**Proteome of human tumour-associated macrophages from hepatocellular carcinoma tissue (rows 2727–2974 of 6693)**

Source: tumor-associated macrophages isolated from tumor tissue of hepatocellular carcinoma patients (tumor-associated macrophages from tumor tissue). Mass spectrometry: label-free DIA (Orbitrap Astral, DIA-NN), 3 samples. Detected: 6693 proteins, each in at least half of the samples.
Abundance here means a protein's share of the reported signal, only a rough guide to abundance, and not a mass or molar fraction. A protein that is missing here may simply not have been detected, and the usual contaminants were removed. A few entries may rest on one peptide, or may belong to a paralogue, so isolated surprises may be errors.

* FBP2 Fructose-1,6-bisphosphatase isozyme 2  38 ppm
* PRRC2C Protein PRRC2C  38 ppm
* CCL20 C-C motif chemokine 20  38 ppm
* HGS Hepatocyte growth factor-regulated tyrosine kinase substrate  38 ppm
* NDUFB2 NADH dehydrogenase [ubiquinone] 1 beta subcomplex subunit 2, mitochondrial  38 ppm
* RFTN1 Raftlin  38 ppm
* RPL34 Large ribosomal subunit protein eL34  38 ppm
* HECTD1 E3 ubiquitin-protein ligase  38 ppm
* PTPRC Receptor-type tyrosine-protein phosphatase C  38 ppm
* NACC1 Nucleus accumbens-associated protein 1  38 ppm
* PPAT Amidophosphoribosyltransferase  38 ppm
* MT1H Metallothionein  38 ppm
* HS2ST1 Heparan sulfate 2-O-sulfotransferase 1  38 ppm
* MRM3 rRNA methyltransferase 3, mitochondrial  38 ppm
* TMF1 TATA element modulatory factor  38 ppm
* H7BYZ3 EF-hand domain-containing protein  38 ppm
* GABARAP Gamma-aminobutyric acid receptor-associated protein  38 ppm
* YIPF4 Protein YIPF4  38 ppm
* KPNA2 Importin subunit alpha-1  38 ppm
* GABARAPL2 Gamma-aminobutyric acid receptor-associated protein-like 2  38 ppm
* CHORDC1 Cysteine and histidine-rich domain-containing protein 1  38 ppm
* SHTN1 Shootin-1  38 ppm
* TMOD2 Tropomodulin-2  38 ppm
* RAB18 RAB18, member RAS oncogene family  38 ppm
* NDUFB8 NADH dehydrogenase [ubiquinone] 1 beta subcomplex subunit 8, mitochondrial  38 ppm
* BPNT1 3'(2'),5'-bisphosphate nucleotidase 1  38 ppm
* CCDC115 Coiled-coil domain containing 115  38 ppm
* TM9SF4 Transmembrane 9 superfamily member 4  38 ppm
* FAF1 FAS-associated factor 1  38 ppm
* GFPT1 Glutamine--fructose-6-phosphate aminotransferase [isomerizing] 1  38 ppm
* GAL Galanin peptides  38 ppm
* CP Ceruloplasmin  38 ppm
* POU2F1 POU domain, class 2, transcription factor 1  38 ppm
* ACBD3 Golgi resident protein GCP60  38 ppm
* WASHC2C WASH complex subunit 2C  38 ppm
* DNAJC19 Mitochondrial import inner membrane translocase subunit TIM14  37 ppm
* LYPLAL1 Lysophospholipase-like protein 1  37 ppm
* PPP1R9B Neurabin-2  37 ppm
* PNKP Bifunctional polynucleotide phosphatase/kinase  37 ppm
* ARHGAP18 Rho GTPase-activating protein 18  37 ppm
* TARS2 Threonine--tRNA ligase, mitochondrial  37 ppm
* FAM186A Protein FAM186A  37 ppm
* MRPL28 Large ribosomal subunit protein bL28m  37 ppm
* EXOSC5 Exosome complex component RRP46  37 ppm
* CNRIP1 CB1 cannabinoid receptor-interacting protein 1  37 ppm
* PLAA Phospholipase A-2-activating protein  37 ppm
* PTPRJ Receptor-type tyrosine-protein phosphatase eta  37 ppm
* ISCA2 Iron-sulfur cluster assembly 2 homolog, mitochondrial  37 ppm
* DNAJC9 DnaJ homolog subfamily C member 9  37 ppm
* IFITM3 Interferon-induced transmembrane protein 3  37 ppm
* MERTK Tyrosine-protein kinase Mer  37 ppm
* QRSL1 Glutamyl-tRNA(Gln) amidotransferase subunit A, mitochondrial  37 ppm
* CDK11B Cyclin-dependent kinase 11B  37 ppm
* PLAU Urokinase-type plasminogen activator  37 ppm
* SYPL1 Synaptophysin-like protein 1  37 ppm
* ARHGEF7 Rho guanine nucleotide exchange factor 7  37 ppm
* MRPS18A Large ribosomal subunit protein mL66  37 ppm
* DNAJC10 DnaJ homolog subfamily C member 10  37 ppm
* LARP1 La-related protein 1  37 ppm
* TRAPPC3 Trafficking protein particle complex subunit 3  37 ppm
* TTC1 Tetratricopeptide repeat protein 1  37 ppm
* COPS5 COP9 signalosome complex subunit 5  37 ppm
* LAS1L Ribosomal biogenesis protein LAS1L  37 ppm
* TRMT11 tRNA (guanine(10)-N(2))-methyltransferase TRMT11  37 ppm
* OGFR Opioid growth factor receptor  37 ppm
* UBTD1 Ubiquitin domain-containing protein 1  37 ppm
* GNPDA2 Glucosamine-6-phosphate deaminase 2  37 ppm
* SMARCA4 SWI/SNF-related matrix-associated actin-dependent regulator of chromatin subfamily A member 4  37 ppm
* MYO6 Unconventional myosin-VI  37 ppm
* GLMP Glycosylated lysosomal membrane protein  37 ppm
* RBM42 RNA-binding protein 42  37 ppm
* TASOR Protein TASOR  37 ppm
* HOOK1 Protein Hook homolog 1  37 ppm
* UMPS Uridine 5'-monophosphate synthase  37 ppm
* POM121C Nuclear envelope pore membrane protein POM 121C  37 ppm
* WIZ WIZ zinc finger  37 ppm
* AGK Acylglycerol kinase, mitochondrial  37 ppm
* PDLIM1 PDZ and LIM domain protein 1  37 ppm
* CHCHD5 Coiled-coil-helix-coiled-coil-helix domain-containing protein 5  37 ppm
* GTF2A1 Transcription initiation factor IIA subunit 1  37 ppm
* TSG101 Tumor susceptibility gene 101 protein  37 ppm
* FMNL3 Formin-like protein 3  37 ppm
* COMMD10 COMM domain-containing protein 10  37 ppm
* ARID3B AT-rich interactive domain-containing protein 3B  37 ppm
* NAGLU Alpha-N-acetylglucosaminidase  36 ppm
* XPC DNA repair protein complementing XP-C cells  36 ppm
* TOX4 TOX high mobility group box family member 4  36 ppm
* PHIP Pleckstrin homology domain interacting protein  36 ppm
* TBCB Tubulin-folding cofactor B  36 ppm
* RPS6KA6 Ribosomal protein S6 kinase alpha-6  36 ppm
* ZSWIM8 Zinc finger SWIM domain-containing protein 8  36 ppm
* ATP13A1 Endoplasmic reticulum transmembrane helix translocase  36 ppm
* AFG1L AFG1-like ATPase  36 ppm
* POLR2B DNA-directed RNA polymerase II subunit RPB2  36 ppm
* RP2 Protein XRP2  36 ppm
* NMNAT1 Nicotinamide/nicotinic acid mononucleotide adenylyltransferase 1  36 ppm
* RAB27A Ras-related protein Rab-27A  36 ppm
* E9PSI1 Transmembrane 9 superfamily member  36 ppm
* SQLE Squalene monooxygenase  36 ppm
* MCTS1 Malignant T-cell-amplified sequence 1  36 ppm
* SAA2-SAA4 SAA2-SAA4 readthrough  36 ppm
* ITPR1 Inositol 1,4,5-trisphosphate-gated calcium channel ITPR1  36 ppm
* QTRT1 Queuine tRNA-ribosyltransferase catalytic subunit 1  36 ppm
* APEH Acylamino-acid-releasing enzyme  36 ppm
* SPOUT1 28S rRNA (uridine-N(3))-methyltransferase  36 ppm
* PPP1R10 Serine/threonine-protein phosphatase 1 regulatory subunit 10  36 ppm
* VPS35L VPS35 endosomal protein-sorting factor-like  36 ppm
* QARS1 Glutamine--tRNA ligase  36 ppm
* AP2A2 AP-2 complex subunit alpha-2  36 ppm
* PSME3IP1 PSME3-interacting protein  36 ppm
* VRK1 non-specific serine/threonine protein kinase  36 ppm
* DNAJC7 DnaJ homolog subfamily C member 7  36 ppm
* ARPC1A Actin-related protein 2/3 complex subunit 1A  36 ppm
* GART Trifunctional purine biosynthetic protein adenosine-3  36 ppm
* RFX1 MHC class II regulatory factor RFX1  36 ppm
* UBR7 Putative E3 ubiquitin-protein ligase UBR7  36 ppm
* COPS6 COP9 signalosome complex subunit 6  36 ppm
* RPL7L1 Ribosomal protein uL30-like  36 ppm
* MCU Calcium uniporter protein, mitochondrial  36 ppm
* ARFIP1 Arfaptin-1  36 ppm
* GATD1 Glutamine amidotransferase-like class 1 domain-containing protein 1  36 ppm
* MRPS18C Small ribosomal subunit protein bS18m  36 ppm
* TBC1D15 TBC1 domain family member 15  36 ppm
* VPS25 Vacuolar protein-sorting-associated protein 25  36 ppm
* MAPK1 Mitogen-activated protein kinase 1  36 ppm
* EIF3A Eukaryotic translation initiation factor 3 subunit A  36 ppm
* NFYC Nuclear transcription factor Y subunit gamma  36 ppm
* COPS2 COP9 signalosome complex subunit 2  36 ppm
* MTX1 Metaxin-1  36 ppm
* DENR Density-regulated protein  36 ppm
* ACY1 Aminoacylase-1  35 ppm
* ACTG2 Actin, gamma-enteric smooth muscle  35 ppm
* EHD1 EH domain-containing protein 1  35 ppm
* ADSS2 Adenylosuccinate synthetase isozyme 2  35 ppm
* MIEF1 Mitochondrial ribosome and complex I assembly factor AltMIEF1  35 ppm
* THOC2 THO complex subunit 2  35 ppm
* TRIM4 E3 ubiquitin-protein ligase TRIM4  35 ppm
* MTFR1L Mitochondrial fission regulator 1-like  35 ppm
* ETFDH Electron transfer flavoprotein-ubiquinone oxidoreductase, mitochondrial  35 ppm
* ATAD1 Outer mitochondrial transmembrane helix translocase  35 ppm
* NSA2 Ribosome biogenesis protein NSA2 homolog  35 ppm
* ARID1B AT-rich interactive domain-containing protein 1B  35 ppm
* RAB35 Ras-related protein Rab-35  35 ppm
* SPINT1 Kunitz-type protease inhibitor 1  35 ppm
* PAFAH1B1 Platelet-activating factor acetylhydrolase IB subunit beta  35 ppm
* CES1P1 Putative inactive carboxylesterase 4  35 ppm
* DFFA DNA fragmentation factor subunit alpha  35 ppm
* RAB3GAP2 Rab3 GTPase-activating protein non-catalytic subunit  35 ppm
* GRAMD1C Protein Aster-C  35 ppm
* PTER N-acetyltaurine hydrolase  35 ppm
* COPG1 Coatomer subunit gamma-1  35 ppm
* PIP4K2A Phosphatidylinositol 5-phosphate 4-kinase type-2 alpha  35 ppm
* SLC25A11 Mitochondrial 2-oxoglutarate/malate carrier protein  35 ppm
* MSR1 Macrophage scavenger receptor types I and II  35 ppm
* FARSA Phenylalanine--tRNA ligase alpha subunit  35 ppm
* DCTN1 Dynactin subunit 1  35 ppm
* RAB11FIP5 RAB11 family interacting protein 5  35 ppm
* HEATR1 HEAT repeat-containing protein 1  35 ppm
* EMC1 ER membrane protein complex subunit 1  35 ppm
* SBDS Ribosome maturation protein SBDS  35 ppm
* COPS4 COP9 signalosome complex subunit 4  35 ppm
* SEC24B Protein transport protein Sec24B  35 ppm
* ATL3 Atlastin GTPase 3  35 ppm
* APOO MICOS complex subunit MIC26  35 ppm
* GID8 Glucose-induced degradation protein 8 homolog  35 ppm
* BNIP1 Vesicle transport protein SEC20  35 ppm
* BMP8B Bone morphogenetic protein 8B  35 ppm
* SNAP23 Synaptosomal-associated protein 23  35 ppm
* GSTM1 Glutathione S-transferase Mu 1  35 ppm
* MTCH1 Mitochondrial carrier homolog 1  35 ppm
* RAP2B Ras-related protein Rap-2b  35 ppm
* STARD7 StAR-related lipid transfer protein 7, mitochondrial  35 ppm
* CD55 Complement decay-accelerating factor  35 ppm
* FAM219A Protein FAM219A  35 ppm
* EBP 3-beta-hydroxysteroid-Delta(8),Delta(7)-isomerase  35 ppm
* MPST 3-mercaptopyruvate sulfurtransferase  35 ppm
* MPP1 55 kDa erythrocyte membrane protein  35 ppm
* EEA1 Early endosome antigen 1  35 ppm
* EPPK1 Epiplakin  35 ppm
* MRPL14 Large ribosomal subunit protein uL14m  35 ppm
* PLEKHO1 Pleckstrin homology domain-containing family O member 1  35 ppm
* CDKN2C Cyclin-dependent kinase 4 inhibitor C  34 ppm
* YTHDF3 YTH domain-containing family protein 3  34 ppm
* SLC37A2 Glucose-6-phosphate exchanger SLC37A2  34 ppm
* ELOVL1 Very long chain fatty acid elongase 1  34 ppm
* DCK Deoxycytidine kinase  34 ppm
* DHX33 ATP-dependent RNA helicase DHX33  34 ppm
* PHF12 PHD finger protein 12  34 ppm
* GTF2A1L TFIIA-alpha and beta-like factor  34 ppm
* SUGP2 SURP and G-patch domain-containing protein 2  34 ppm
* STK4 Serine/threonine-protein kinase 4  34 ppm
* POLR1A DNA-directed RNA polymerase I subunit RPA1  34 ppm
* STRN3 Striatin-3  34 ppm
* MCEE Methylmalonyl-CoA epimerase, mitochondrial  34 ppm
* TRRAP Transformation/transcription domain associated protein  34 ppm
* PLP2 Proteolipid protein 2  34 ppm
* LRCH1 Leucine-rich repeat and calponin homology domain-containing protein 1  34 ppm
* TMEM106B Transmembrane protein 106B  34 ppm
* UQCR11 Cytochrome b-c1 complex subunit 10  34 ppm
* AKR1E2 1,5-anhydro-D-fructose reductase  34 ppm
* ITGB3 Integrin beta-3  34 ppm
* EIF3I Eukaryotic translation initiation factor 3 subunit I  34 ppm
* ADD3 Gamma-adducin  34 ppm
* STAU1 Double-stranded RNA-binding protein Staufen homolog 1  34 ppm
* STARD3NL STARD3 N-terminal-like protein  34 ppm
* CNN3 Calponin-3  34 ppm
* PGLS 6-phosphogluconolactonase  34 ppm
* DDX47 Probable ATP-dependent RNA helicase DDX47  34 ppm
* SCCPDH Saccharopine dehydrogenase-like oxidoreductase  34 ppm
* COQ5 2-methoxy-6-polyprenyl-1,4-benzoquinol methylase, mitochondrial  34 ppm
* CENPV Centromere protein V  34 ppm
* GRAMD4 GRAM domain-containing protein 4  34 ppm
* ERAL1 GTPase Era, mitochondrial  34 ppm
* NDUFA11 NADH dehydrogenase [ubiquinone] 1 alpha subcomplex subunit 11  34 ppm
* BRD4 Bromodomain-containing protein 4  34 ppm
* RAB4A Ras-related protein Rab-4A  34 ppm
* VPS13C Intermembrane lipid transfer protein VPS13C  34 ppm
* VPS4A Vacuolar protein sorting-associated protein 4A  34 ppm
* RNF13 E3 ubiquitin-protein ligase RNF13  34 ppm
* LUC7L Putative RNA-binding protein Luc7-like 1  34 ppm
* MRPL30 Large ribosomal subunit protein uL30m  34 ppm
* BRD9 Bromodomain-containing protein 9  34 ppm
* NFIL3 Nuclear factor interleukin-3-regulated protein  34 ppm
* MAN2B2 Epididymis-specific alpha-mannosidase  34 ppm
* CLYBL Citramalyl-CoA lyase, mitochondrial  34 ppm
* MAP1S Microtubule-associated protein 1S  34 ppm
* KIAA0319L Dyslexia-associated protein KIAA0319-like protein  34 ppm
* ILKAP Integrin-linked kinase-associated serine/threonine phosphatase 2C  34 ppm
* STIM2 Stromal interaction molecule 2  34 ppm
* SLC4A4 Electrogenic sodium bicarbonate cotransporter 1  34 ppm
* RNPEP Aminopeptidase B  34 ppm
* SNRNP27 U4/U6.U5 small nuclear ribonucleoprotein 27 kDa protein  34 ppm
* STX17 Syntaxin-17  34 ppm
* PSD3 PH and SEC7 domain-containing protein 3  34 ppm
* GNG10 Guanine nucleotide-binding protein G(I)/G(S)/G(O) subunit gamma-10  34 ppm
* WARS2 Tryptophan--tRNA ligase, mitochondrial  34 ppm
* PSMB5 Proteasome subunit beta type-5  34 ppm
* PLEKHA2 Pleckstrin homology domain-containing family A member 2  34 ppm
* ST14 Suppressor of tumorigenicity 14 protein  34 ppm
* TPP2 Tripeptidyl-peptidase 2  34 ppm
* LIG3 DNA ligase 3  34 ppm
* MT-CO3 Cytochrome c oxidase subunit 3  33 ppm
* RPP30 Ribonuclease P protein subunit p30  33 ppm
* ZNF592 Zinc finger protein 592  33 ppm
* USP36 Ubiquitin carboxyl-terminal hydrolase 36  33 ppm
* GRIPAP1 GRIP1-associated protein 1  33 ppm
* NAGK N-acetyl-D-glucosamine kinase  33 ppm
* INTS4 Integrator complex subunit 4  33 ppm